== Schizosaccharomyces pombe met9 Methylenetetrahydrofolate reductase 1 [Q10258] ==

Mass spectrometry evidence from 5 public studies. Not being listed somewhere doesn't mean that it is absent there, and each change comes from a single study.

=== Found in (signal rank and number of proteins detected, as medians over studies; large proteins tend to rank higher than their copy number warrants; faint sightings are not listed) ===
* cultured cells [#490 of 2400 (3 studies, 450 to 680)]

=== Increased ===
* phosphate starvation for 12 h vs phosphate-replete medium, in culture medium of Schizosaccharomyces pombe cells grown in defined synthetic medium for 12 h: 2-fold (n=3)

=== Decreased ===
* thiamine (4 h, slp1 repression) vs 0 h, in fission yeast p41-nmt1:slp1 cells grown in EMM: 1.5-fold (n=4)
* thiamine (5 h, slp1 repression) vs 0 h, in fission yeast p41-nmt1:slp1 cells grown in EMM: 1.5-fold (n=4)
* phosphate-free medium for 24 h vs before starvation, in Schizosaccharomyces pombe whole-cell lysates: 1.7-fold